## At2g47010 Calcium/calcium/calmodulin-dependent Serine/Threonine-kinase, Arabidopsis thaliana

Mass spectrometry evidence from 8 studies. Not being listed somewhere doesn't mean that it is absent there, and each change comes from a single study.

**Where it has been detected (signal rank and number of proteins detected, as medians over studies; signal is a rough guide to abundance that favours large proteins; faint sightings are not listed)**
- leaf epidermis [rank 2400 of 3700 (1 study)]
- whole plant [rank 4500 of 10000 (1 study)]
- seedling [rank 3500 of 6100 (4 studies, 3200 to 3800)]

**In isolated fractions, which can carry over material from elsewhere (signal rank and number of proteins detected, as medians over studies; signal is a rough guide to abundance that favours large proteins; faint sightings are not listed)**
- leaf, apoplastic fluid [rank 390 of 1300 (1 study)]

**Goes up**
- nitrogen starvation vs control with nitrogen — Arabidopsis thaliana Col-0 plants — 3.2x (n=4)